# Oryza sativa Alpha-1,3-arabinosyltransferase XAT3 (XAT3)

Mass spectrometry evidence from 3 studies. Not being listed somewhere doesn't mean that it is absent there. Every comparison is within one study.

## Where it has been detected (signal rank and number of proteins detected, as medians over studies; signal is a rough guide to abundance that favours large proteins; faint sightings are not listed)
- leaf (Oryza sativa with Magnaporthe oryzae) — rank 930 of 2300 (1 study)
- leaf — rank 2600 of 6200 (3 studies, 1800 to 3700)
- seed — rank 3400 of 6000 (1 study)